**TIC100, Protein TIC 100 in Arabidopsis thaliana [Q8LPR8]**

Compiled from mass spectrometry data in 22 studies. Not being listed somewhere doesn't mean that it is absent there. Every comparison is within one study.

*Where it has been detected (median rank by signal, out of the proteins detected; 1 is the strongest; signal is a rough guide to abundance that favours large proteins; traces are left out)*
shoot  no. 2000 of 6000 (3 studies, 1200 to 3700)
seedling  no. 2300 of 5000 (7 studies, 230 to 3300)
leaf  no. 1900 of 3200 (3 studies, 1200 to 2400)
rosette  no. 2100 of 3600 (2 studies, 1000 to 3100)
whole plant  no. 2900 of 6500 (3 studies, 2100 to 4500)
seed  no. 4700 of 7800 (1 study)

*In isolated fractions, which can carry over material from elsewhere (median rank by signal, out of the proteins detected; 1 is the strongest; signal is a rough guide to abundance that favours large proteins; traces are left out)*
inflorescence, nuclei-enriched extract  no. 360 of 3200 (1 study)

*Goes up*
24 h white light vs 0 h (etiolated) — whole seedlings of Arabidopsis thaliana Col-0 grown 3 days in the dark — 1.6-fold (n=3)
72 h white light vs 0 h (etiolated) — whole seedlings of Arabidopsis thaliana Col-0 grown 3 days in the dark — 1.8-fold (n=3)
96 h white light vs 0 h (etiolated) — whole seedlings of Arabidopsis thaliana Col-0 grown 3 days in the dark — 1.7-fold (n=3)

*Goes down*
150 mM NaCl for 2 days vs untreated, in Col-0 — seedlings of Arabidopsis thaliana Col-0 — 1.9-fold (n=3)
carbon starvation vs control with carbon, in atg7 knockout — Arabidopsis thaliana plants — 2-fold (n=4)

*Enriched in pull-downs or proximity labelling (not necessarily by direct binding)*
Tic22-TurboID vs no TurboID, Col-0, normal light — streptavidin pull-downs of biotinylated proteins from leaves of Arabidopsis thaliana plants — 6.3-fold (n=3)
ACINUS-TurboID vs TurboID-YFP control — streptavidin pull-downs from 10-day-old Arabidopsis thaliana seedlings — 3-fold (n=3)
PININ-TurboID vs TurboID-YFP control — streptavidin pull-downs from 10-day-old Arabidopsis thaliana seedlings — 7.5-fold (n=3)
RSB-TurboID pull-down vs YFP-TurboID control — streptavidin pull-downs from biotin-treated Arabidopsis thaliana seedlings expressing TurboID fusions — 2.6-fold (n=3)